Title: Saccharomyces cerevisiae COQ10, Coenzyme Q-binding protein COQ10, mitochondrial

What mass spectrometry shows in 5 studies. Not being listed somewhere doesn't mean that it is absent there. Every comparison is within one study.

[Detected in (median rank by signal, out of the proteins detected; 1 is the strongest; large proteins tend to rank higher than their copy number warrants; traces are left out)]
- cultured cells	#2700 of 4400 (3 studies, 2600 to 2700)

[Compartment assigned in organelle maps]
- mitochondrion	yeast cells

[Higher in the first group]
- rrp6 deletion vs wild type, both naive, in Saccharomyces cerevisiae BY4741 rrp6 deletion cells vs Saccharomyces cerevisiae BY4741 wild-type cells: 1.8× (n=4)